## HNRNPU (Heterogeneous nuclear ribonucleoprotein U) in Oryctolagus cuniculus

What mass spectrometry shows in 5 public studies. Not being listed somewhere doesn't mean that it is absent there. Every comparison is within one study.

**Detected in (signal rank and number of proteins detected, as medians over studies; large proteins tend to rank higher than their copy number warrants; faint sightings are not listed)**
• liver (Oryctolagus cuniculus with Rabbit haemorrhagic disease virus) | rank 98 of 1200 (1 study)
• heart left ventricle | rank 280 of 4300 (1 study)
• liver | rank 230 of 800 (3 studies, 85 to 250)

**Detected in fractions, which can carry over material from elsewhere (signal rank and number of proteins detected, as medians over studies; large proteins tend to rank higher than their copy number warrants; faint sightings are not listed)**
• brain, extracellular vesicles | rank 260 of 1600 (1 study)